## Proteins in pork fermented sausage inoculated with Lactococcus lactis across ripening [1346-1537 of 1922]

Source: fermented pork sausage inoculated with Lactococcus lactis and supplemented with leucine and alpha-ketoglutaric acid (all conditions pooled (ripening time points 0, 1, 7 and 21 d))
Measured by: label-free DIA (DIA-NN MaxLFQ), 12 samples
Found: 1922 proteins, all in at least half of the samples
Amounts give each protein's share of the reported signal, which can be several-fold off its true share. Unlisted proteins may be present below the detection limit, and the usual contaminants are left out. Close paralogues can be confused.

| Gene name | Name | Organism | Share (ppm) | Found in |
| --- | --- | --- | --- | --- |
| NDUFB5 | NADH dehydrogenase [ubiquinone] 1 beta subcomplex subunit 5, mitochondrial | Sus scrofa | 6.7 | 12/12 |
| RAN | GTP-binding nuclear protein Ran | Sus scrofa | 6.7 | 11/12 |
| DHRS7B | Dehydrogenase/reductase SDR family member 7B | Sus scrofa | 6.7 | 12/12 |
| PXN | Paxillin | Sus scrofa | 6.6 | 12/12 |
| RPA2 | Replication protein A 32 kDa subunit | Sus scrofa | 6.6 | 12/12 |
| STOML2 | Stomatin like 2 | Sus scrofa | 6.6 | 12/12 |
| RAE1 | mRNA export factor | Sus scrofa | 6.6 | 10/12 |
| TFAM | Transcription factor A, mitochondrial | Sus scrofa | 6.6 | 12/12 |
| TPD52L2 | TPD52 like 2 | Sus scrofa | 6.6 | 12/12 |
| IPO5 | Importin 5 | Sus scrofa | 6.6 | 12/12 |
| CPNE1 | Copine-1 | Sus scrofa | 6.6 | 12/12 |
| PHB2 | Prohibitin | Sus scrofa | 6.6 | 11/12 |
| CHCHD2 | Coiled-coil-helix-coiled-coil-helix domain containing 2 | Sus scrofa | 6.6 | 12/12 |
| RPS14 | Small ribosomal subunit protein uS11 | Sus scrofa | 6.5 | 12/12 |
| RO60 | RNA-binding protein RO60 | Sus scrofa | 6.5 | 12/12 |
| SNAP23 | Synaptosomal-associated protein | Sus scrofa | 6.5 | 12/12 |
| HNRNPM | Heteroous nuclear ribonucleoprotein M | Sus scrofa | 6.5 | 12/12 |
| ANKRD2 | Ankyrin repeat domain-containing protein 2 | Sus scrofa | 6.5 | 12/12 |
| NDUFB9 | NADH dehydrogenase [ubiquinone] 1 beta subcomplex subunit 9 | Sus scrofa | 6.5 | 12/12 |
| WDR1 | WD repeat-containing protein 1 | Sus scrofa | 6.5 | 12/12 |
| TIMM9 | Mitochondrial import inner membrane translocase subunit | Sus scrofa | 6.4 | 12/12 |
| C4orf33 | Chromosome 4 open reading frame 33 | Sus scrofa | 6.4 | 12/12 |
| ALDH5A1 | Succinate-semialdehyde dehydrogenase, mitochondrial | Sus scrofa | 6.4 | 12/12 |
| KGD4 | Alpha-ketoglutarate dehydrogenase subunit 4 | Sus scrofa | 6.4 | 12/12 |
| CNDP2 | Cytosolic non-specific dipeptidase | Sus scrofa | 6.4 | 12/12 |
| DIAPH1 | Protein diaphanous homolog 1 | Sus scrofa | 6.4 | 11/12 |
| PCOLCE | Procollagen C-endopeptidase enhancer | Sus scrofa | 6.4 | 12/12 |
| tpiA | Triosephosphate isomerase | Lactococcus lactis | 6.4 | 9/12 |
| GABARAPL2 | GABA type A receptor associated protein like 2 | Sus scrofa | 6.4 | 12/12 |
| TMED4 | Transmembrane p24 trafficking protein 4 | Sus scrofa | 6.4 | 12/12 |
| ACAT2 | Acetyl-CoA acetyltransferase 2 | Sus scrofa | 6.3 | 12/12 |
| DNAJB2 | DnaJ heat shock protein family (Hsp40) member B2 | Sus scrofa | 6.3 | 12/12 |
| TUBA8 | Tubulin alpha chain | Sus scrofa | 6.3 | 12/12 |
| ARIH1 | E3 ubiquitin-protein ligase ARIH1 | Sus scrofa | 6.3 | 12/12 |
| RPL36A | Large ribosomal subunit protein eL42 | Sus scrofa | 6.3 | 12/12 |
| MECP2 | Methyl-CpG-binding protein 2 | Sus scrofa | 6.3 | 12/12 |
| EMILIN1 | EMILIN-1 | Sus scrofa | 6.3 | 12/12 |
| ARHGDIB | Rho GDP dissociation inhibitor beta | Sus scrofa | 6.3 | 12/12 |
| EPS15L1 | Epidermal growth factor receptor pathway substrate 15 like 1 | Sus scrofa | 6.3 | 12/12 |
| NEO1 | Neogenin | Sus scrofa | 6.2 | 12/12 |
| TPD52 | Tumor protein D52 | Sus scrofa | 6.2 | 12/12 |
| MAP2K6 | mitogen-activated protein kinase kinase | Sus scrofa | 6.2 | 12/12 |
| HNRNPA2B1 | Heterogeneous nuclear ribonucleoproteins A2/B1 | Sus scrofa | 6.2 | 11/12 |
| LOC110255782 | Uncharacterized protein | Sus scrofa | 6.2 | 6/12 |
| DDX3X | RNA helicase | Sus scrofa | 6.2 | 7/12 |
| A0A8D0STA6 | Uncharacterized protein | Sus scrofa | 6.2 | 12/12 |
| EIF5B | Eukaryotic translation initiation factor 5B | Sus scrofa | 6.2 | 12/12 |
| GANAB | Neutral alpha-glucosidase AB | Sus scrofa | 6.2 | 12/12 |
| CYB5R1 | cytochrome-b5 reductase | Sus scrofa | 6.2 | 11/12 |
| CLTC | Clathrin heavy chain | Sus scrofa | 6.2 | 12/12 |
| MYBBP1A | MYB binding protein 1a | Sus scrofa | 6.2 | 12/12 |
| GLIPR2 | Golgi-associated plant pathogenesis-related protein 1 | Sus scrofa | 6.2 | 12/12 |
| CLCC1 | Chloride channel CLIC-like protein 1 | Sus scrofa | 6.1 | 10/12 |
| PWP1 | Periodic tryptophan protein 1 homolog | Sus scrofa | 6.1 | 12/12 |
| GARS1 | Glycine--tRNA ligase | Sus scrofa | 6.1 | 12/12 |
| SERPING1 | Serpin family G member 1 | Sus scrofa | 6.1 | 12/12 |
| VPS28 | Vacuolar protein sorting-associated protein 28 homolog | Sus scrofa | 6.1 | 10/12 |
| A0A5G2R996 | KASH domain-containing protein | Sus scrofa | 6.1 | 12/12 |
| HEBP1 | Heme-binding protein 1 | Sus scrofa | 6.1 | 11/12 |
| AGT | Angiotensinogen | Sus scrofa | 6.1 | 11/12 |
| ZYX | Zyxin | Sus scrofa | 6.1 | 12/12 |
| A0A287BI30 | Calponin-homology (CH) domain-containing protein | Sus scrofa | 6.1 | 12/12 |
| ACAD10 | Acyl-CoA dehydrogenase family member 10 | Sus scrofa | 6.1 | 12/12 |
| PMPCB | Mitochondrial-processing peptidase subunit beta | Sus scrofa | 6.1 | 12/12 |
| PSMD7 | 26S proteasome non-ATPase regulatory subunit 7 | Sus scrofa | 6 | 11/12 |
| MAP2K1 | Dual specificity mitogen-activated protein kinase kinase 1 | Sus scrofa | 6 | 12/12 |
| PRPS1 | Ribose-phosphate pyrophosphokinase 1 | Sus scrofa | 6 | 10/12 |
| RBMX | RNA binding motif protein X-linked | Sus scrofa | 6 | 8/12 |
| COPB2 | Coatomer subunit beta' | Sus scrofa | 6 | 12/12 |
| ACTR3 | Actin related protein 3 | Sus scrofa | 6 | 12/12 |
| PPP1R12A | Protein phosphatase 1 regulatory subunit | Sus scrofa | 6 | 12/12 |
| TXNRD2 | thioredoxin-disulfide reductase | Sus scrofa | 6 | 12/12 |
| CISD2 | CDGSH iron-sulfur domain-containing protein 2 | Sus scrofa | 6 | 12/12 |
| APEX1 | DNA repair nuclease/redox regulator APEX1 | Sus scrofa | 6 | 12/12 |
| MYH14 | Myosin heavy chain 14 | Sus scrofa | 6 | 12/12 |
| DEK | Protein DEK | Sus scrofa | 6 | 11/12 |
| HACD1 | Very-long-chain (3R)-3-hydroxyacyl-CoA dehydratase | Sus scrofa | 6 | 12/12 |
| IFT25 | Intraflagellar transport protein 25 homolog | Sus scrofa | 5.9 | 12/12 |
| CAMK2A | calcium/calmodulin-dependent protein kinase | Sus scrofa | 5.9 | 12/12 |
| PPM1A | Protein phosphatase 1A | Sus scrofa | 5.9 | 12/12 |
| CKAP4 | Cytoskeleton associated protein 4 | Sus scrofa | 5.9 | 12/12 |
| ARG2 | Arginase | Sus scrofa | 5.9 | 12/12 |
| RPL23 | Large ribosomal subunit protein uL14 | Sus scrofa | 5.9 | 12/12 |
| APMAP | Adipocyte plasma membrane-associated protein | Sus scrofa | 5.8 | 12/12 |
| CAB39 | Calcium-binding protein 39 | Sus scrofa | 5.8 | 12/12 |
| COPZ1 | Coatomer subunit zeta | Sus scrofa | 5.8 | 12/12 |
| ANK1 | Ankyrin 1 | Sus scrofa | 5.8 | 12/12 |
| SSR4 | Translocon-associated protein subunit delta | Sus scrofa | 5.8 | 12/12 |
| CBX3 | Chromobox 3 | Sus scrofa | 5.8 | 12/12 |
| MAPK1 | Mitogen-activated protein kinase | Sus scrofa | 5.7 | 12/12 |
| TSN | Translin | Sus scrofa | 5.7 | 12/12 |
| OLA1 | Obg-like ATPase 1 | Sus scrofa | 5.7 | 12/12 |
| HNRNPU | Heterogeneous nuclear ribonucleoprotein U | Sus scrofa | 5.7 | 12/12 |
| CRK | Adapter molecule crk | Sus scrofa | 5.7 | 12/12 |
| RRAS | RAS related | Sus scrofa | 5.7 | 12/12 |
| C9 | Complement component C9 | Sus scrofa | 5.7 | 12/12 |
| TPP2 | Tripeptidyl-peptidase 2 | Sus scrofa | 5.7 | 12/12 |
| LTA4H | Leukotriene A(4) hydrolase | Sus scrofa | 5.7 | 12/12 |
| SMS | Spermine synthase | Sus scrofa | 5.7 | 9/12 |
| BST1 | ADP-ribosyl cyclase/cyclic ADP-ribose hydrolase | Sus scrofa | 5.6 | 12/12 |
| dnaK | Chaperone protein DnaK | Lactococcus lactis | 5.6 | 9/12 |
| GGA3 | Golgi associated, gamma adaptin ear containing, ARF binding protein 3 | Sus scrofa | 5.6 | 11/12 |
| RPS13 | Small ribosomal subunit protein uS15 | Sus scrofa | 5.6 | 12/12 |
| PCBP2 | Poly(rC) binding protein 2 | Sus scrofa | 5.5 | 12/12 |
| TRAPPC3 | Trafficking protein particle complex subunit 3 | Sus scrofa | 5.5 | 10/12 |
| PALMD | Palmdelphin | Sus scrofa | 5.5 | 12/12 |
| ITIH5 | Inter-alpha-trypsin inhibitor heavy chain 5 | Sus scrofa | 5.5 | 12/12 |
| RUVBL1 | RuvB-like helicase | Sus scrofa | 5.5 | 12/12 |
| SF3B3 | Splicing factor 3B subunit 3 | Sus scrofa | 5.5 | 6/12 |
| PTPRM | protein-tyrosine-phosphatase | Sus scrofa | 5.5 | 12/12 |
| CHMP3 | Charged multivesicular body protein 3 | Sus scrofa | 5.5 | 10/12 |
| FAM114A2 | Family with sequence similarity 114 member A2 | Sus scrofa | 5.5 | 12/12 |
| TIAL1 | Nucleolysin TIAR | Sus scrofa | 5.5 | 12/12 |
| RPL4 | Large ribosomal subunit protein uL4 | Sus scrofa | 5.5 | 12/12 |
| SH3GLB2 | Endophilin-B2 | Sus scrofa | 5.4 | 12/12 |
| RABEPK | Rab9 effector protein with kelch motifs | Sus scrofa | 5.4 | 12/12 |
| RAB1A | Ras-related protein Rab-1A | Sus scrofa | 5.4 | 12/12 |
| GRWD1 | Glutamate-rich WD repeat-containing protein 1 | Sus scrofa | 5.4 | 10/12 |
| WDR5 | WD repeat domain 5 | Sus scrofa | 5.4 | 9/12 |
| DPYD | Dihydropyrimidine dehydrogenase [NADP(+)] | Sus scrofa | 5.4 | 12/12 |
| DPH7 | Diphthine methyltransferase | Sus scrofa | 5.4 | 12/12 |
| RBBP4 | Histone-binding protein RBBP4 | Sus scrofa | 5.4 | 10/12 |
| CKB | Creatine kinase B-type | Sus scrofa | 5.4 | 12/12 |
| VWF | von Willebrand factor | Sus scrofa | 5.3 | 12/12 |
| ISCA2 | Iron-sulfur cluster assembly 2 homolog, mitochondrial | Sus scrofa | 5.3 | 12/12 |
| PROCR | Protein C receptor | Sus scrofa | 5.3 | 12/12 |
| ISYNA1 | Inositol-3-phosphate synthase 1 | Sus scrofa | 5.3 | 12/12 |
| OSBP | Oxysterol-binding protein | Sus scrofa | 5.2 | 12/12 |
| ALDH1A3 | Aldehyde dehydrogenase 1A1 | Sus scrofa | 5.2 | 12/12 |
| IGFBP7 | Insulin like growth factor binding protein 7 | Sus scrofa | 5.2 | 12/12 |
| ASPN | Asporin | Sus scrofa | 5.2 | 12/12 |
| HNRNPL | Heterogeneous nuclear ribonucleoprotein L | Sus scrofa | 5.2 | 10/12 |
| ASL | Argininosuccinate lyase | Sus scrofa | 5.2 | 12/12 |
| PTGFRN | Prostaglandin F2 receptor negative regulator | Sus scrofa | 5.2 | 12/12 |
| RAB1B | Ras-related protein Rab-1B | Sus scrofa | 5.2 | 12/12 |
| LMAN1 | Lectin, mannose binding 1 | Sus scrofa | 5.2 | 12/12 |
| PRPF19 | Pre-mRNA-processing factor 19 | Sus scrofa | 5.2 | 12/12 |
| SIRT2 | NAD-dependent protein deacetylase sirtuin-2 | Sus scrofa | 5.2 | 11/12 |
| TNC | Tenascin | Sus scrofa | 5.1 | 12/12 |
| SRSF7 | Serine/arginine-rich splicing factor 7 | Sus scrofa | 5.1 | 12/12 |
| SNAP29 | Synaptosomal-associated protein 29 | Sus scrofa | 5.1 | 9/12 |
| ECI1 | Enoyl-CoA delta isomerase 1, mitochondrial | Sus scrofa | 5.1 | 12/12 |
| DDX39B | Spliceosome RNA helicase DDX39B | Sus scrofa | 5.1 | 12/12 |
| DAD1 | Dolichyl-diphosphooligosaccharide--protein glycosyltransferase subunit DAD1 | Sus scrofa | 5.1 | 12/12 |
| GSTK1 | Glutathione S-transferase kappa | Sus scrofa | 5.1 | 12/12 |
| PVR | PVR cell adhesion molecule | Sus scrofa | 5.1 | 12/12 |
| GLG1 | Golgi apparatus protein 1 | Sus scrofa | 5.1 | 12/12 |
| nagA | N-acetylglucosamine-6-phosphate deacetylase | Lactococcus lactis | 5 | 10/12 |
| DKC1 | H/ACA ribonucleoprotein complex subunit DKC1 | Sus scrofa | 5 | 12/12 |
| SEC24C | SEC24 homolog C, COPII coat complex component | Sus scrofa | 5 | 10/12 |
| NOA1 | Nitric oxide associated 1 | Sus scrofa | 5 | 12/12 |
| THRAP3 | Thyroid hormone receptor-associated protein 3 | Sus scrofa | 5 | 12/12 |
| TXNDC5 | Thioredoxin domain-containing protein 5 | Sus scrofa | 5 | 12/12 |
| RBM24 | RNA-binding protein 24 | Sus scrofa | 5 | 12/12 |
| SKIC8 | Superkiller complex protein 8 | Sus scrofa | 4.9 | 11/12 |
| MAPK3 | Mitogen-activated protein kinase | Sus scrofa | 4.9 | 11/12 |
| NDUFB3 | NADH dehydrogenase [ubiquinone] 1 beta subcomplex subunit 3 | Sus scrofa | 4.9 | 9/12 |
| DPYSL3 | Dihydropyrimidinase like 3 | Sus scrofa | 4.9 | 12/12 |
| BASP1 | Brain abundant membrane attached signal protein 1 | Sus scrofa | 4.9 | 12/12 |
| CSRP1 | Cysteine and glycine-rich protein 1 | Sus scrofa | 4.9 | 11/12 |
| TTLL3 | Actin-related protein 2/3 complex subunit 4 | Sus scrofa | 4.9 | 12/12 |
| SNF8 | Vacuolar-sorting protein SNF8 | Sus scrofa | 4.9 | 12/12 |
| CCDC47 | PAT complex subunit CCDC47 | Sus scrofa | 4.9 | 12/12 |
| CD63 | Tetraspanin | Sus scrofa | 4.9 | 11/12 |
| CD151 | Tetraspanin | Sus scrofa | 4.9 | 12/12 |
| KNG1 | Thiol proteinase inhibitor | Sus scrofa | 4.9 | 12/12 |
| DBN1 | Drebrin | Sus scrofa | 4.8 | 12/12 |
| PPM1F | Protein phosphatase 1F | Sus scrofa | 4.8 | 8/12 |
| ADK | Adenosine kinase | Sus scrofa | 4.8 | 12/12 |
| NDUFA5 | NADH dehydrogenase [ubiquinone] 1 alpha subcomplex subunit 5 | Sus scrofa | 4.8 | 11/12 |
| FERMT2 | FERM domain containing kindlin 2 | Sus scrofa | 4.8 | 12/12 |
| RWDD1 | RWD domain-containing protein 1 | Sus scrofa | 4.8 | 8/12 |
| PPM1G | Protein phosphatase 1G | Sus scrofa | 4.8 | 12/12 |
| PLXDC2 | Plexin domain containing 2 | Sus scrofa | 4.8 | 12/12 |
| EWSR1 | RNA-binding protein EWS | Sus scrofa | 4.8 | 12/12 |
| LOC106507363 | NADH dehydrogenase [ubiquinone] 1 alpha subcomplex subunit 2 | Sus scrofa | 4.7 | 12/12 |
| PSMD11 | 26S proteasome non-ATPase regulatory subunit 11 | Sus scrofa | 4.7 | 10/12 |
| PLCB3 | 1-phosphatidylinositol 4,5-bisphosphate phosphodiesterase | Sus scrofa | 4.7 | 12/12 |
| IKBKG | NF-kappa-B essential modulator | Sus scrofa | 4.7 | 6/12 |
| APOA4 | Apolipoprotein A-IV | Sus scrofa | 4.7 | 12/12 |
| SNRPD3 | Small nuclear ribonucleoprotein Sm D3 | Sus scrofa | 4.7 | 12/12 |
| STAT1 | Signal transducer and activator of transcription 1 | Sus scrofa | 4.7 | 12/12 |
| ANXA8 | Annexin | Sus scrofa | 4.7 | 12/12 |
| FXR1 | FMR1 autosomal homolog 1 | Sus scrofa | 4.7 | 12/12 |
| PLPBP | Pyridoxal phosphate homeostasis protein | Sus scrofa | 4.7 | 12/12 |
| GGA1 | ADP-ribosylation factor-binding protein GGA1 isoform 1 | Sus scrofa | 4.7 | 12/12 |
| GSPT1 | G1 to S phase transition 1 | Sus scrofa | 4.7 | 12/12 |
| PSMC5 | 26S proteasome regulatory subunit 8 | Sus scrofa | 4.6 | 12/12 |
| RALA | small monomeric GTPase | Sus scrofa | 4.6 | 12/12 |
| RPS16 | Small ribosomal subunit protein uS9 | Sus scrofa | 4.6 | 12/12 |
| DUSP29 | Dual specificity phosphatase 29 | Sus scrofa | 4.6 | 10/12 |
| VPS35 | Vacuolar protein sorting-associated protein 35 | Sus scrofa | 4.6 | 12/12 |